SAUSA300_0430, Serine aminopeptidase S33 domain-containing protein, Staphylococcus aureus

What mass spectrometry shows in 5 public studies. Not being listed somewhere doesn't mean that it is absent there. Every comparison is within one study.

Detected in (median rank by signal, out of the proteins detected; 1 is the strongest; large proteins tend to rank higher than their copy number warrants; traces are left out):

cultured cells: no. 770 of 1700 (4 studies, 660 to 860)

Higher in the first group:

Staphylococcus aureus JE2 (MRSA) cultures grown on agar | growth on bovine serum vs growth on BHI | 2.6-fold (n=5)

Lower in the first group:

cells of Staphylococcus aureus USA300 LAC grown in TSB | 16 h vs 3 h of growth | 1.6-fold (n=4)
secreted proteins from Staphylococcus aureus USA300 LAC cultures grown in TSB | 6 h vs 3 h of growth | 2.4-fold (n=4)
Staphylococcus aureus JE2 (MRSA) cultures grown on agar | growth in milk vs growth on bovine serum | 3.6-fold (n=5)